## Vitis vinifera VIT_18s0001g05530 (Annexin)

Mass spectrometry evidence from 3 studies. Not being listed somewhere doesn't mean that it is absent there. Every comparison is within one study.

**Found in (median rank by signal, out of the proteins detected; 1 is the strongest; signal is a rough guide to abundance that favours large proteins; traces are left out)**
• leaf petiole (Vitis vinifera with Grapevine red blotch virus)	rank 78 of 4000 (1 study)
• berry skin (Vitis vinifera with Vitis berlandieri with Vitis riparia)	rank 49 of 1000 (1 study)
• berry mesocarp	rank 71 of 1400 (1 study)
• leaf petiole	rank 140 of 3900 (1 study)
• berry skin	rank 120 of 1000 (1 study)
• berry skin (Vitis vinifera with Vitis labrusca)	rank 170 of 820 (1 study)
• leaf (Vitis vinifera with Grapevine red blotch virus)	rank 1800 of 3000 (1 study)
• leaf	rank 2000 of 2900 (1 study)